**Escherichia coli nfrA – Bacteriophage adsorption protein A**

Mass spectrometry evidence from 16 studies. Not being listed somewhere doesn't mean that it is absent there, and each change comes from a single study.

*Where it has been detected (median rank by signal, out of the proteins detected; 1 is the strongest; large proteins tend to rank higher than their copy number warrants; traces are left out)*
biofilm: #1000 of 2400 (1 study)
cultured cells: #1300 of 2500 (11 studies, middle half 1100 to 1400)
cultured cells (Escherichia coli with Escherichia virus T7): #1700 of 2700 (1 study)

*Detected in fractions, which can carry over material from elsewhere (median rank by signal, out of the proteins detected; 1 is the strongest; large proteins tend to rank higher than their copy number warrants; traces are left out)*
cultured cells, membrane vesicles: #100 of 1500 (1 study)
cultured cells, membrane vesicles, gradient fraction 10: #95 of 1100 (1 study)
cultured cells, membrane vesicles, gradient fraction 8: #130 of 2000 (1 study)
cultured cells, membrane vesicles, gradient fraction 11: #180 of 1900 (1 study)
cultured cells, membrane vesicles, gradient fraction 7: #230 of 2000 (1 study)
cultured cells, membranes: #320 of 2000 (1 study)
cultured cells, membrane vesicles, gradient fraction 6: #330 of 2000 (1 study)
cultured cells, membrane vesicles, gradient fraction 5: #540 of 2000 (1 study)

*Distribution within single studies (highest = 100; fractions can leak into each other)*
fractions of cultured cells: membrane vesicles 100, membrane vesicles, gradient fraction 10 91, membrane vesicles, gradient fraction 8 90, membrane vesicles, gradient fraction 11 66, down to membrane vesicles, gradient fraction 3 9

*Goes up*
nitroxoline-resistant mutant M7 vs wild type, in Escherichia coli ATCC 25922 grown to early stationary phase in Mueller-Hinton broth: 1.6-fold (n=4)

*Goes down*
tolC ybjP double deletion vs wild type, exponential phase, in Escherichia coli BW25113 cells grown in Mueller Hinton broth, exponential phase: 1.5-fold (n=3)

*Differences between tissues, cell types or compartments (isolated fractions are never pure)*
Tris/SDS-soluble fraction vs Tris-soluble fraction, in Escherichia coli K-12 MG1655 cells grown in LB to early stationary phase: quantified only in SDS-soluble (n=3)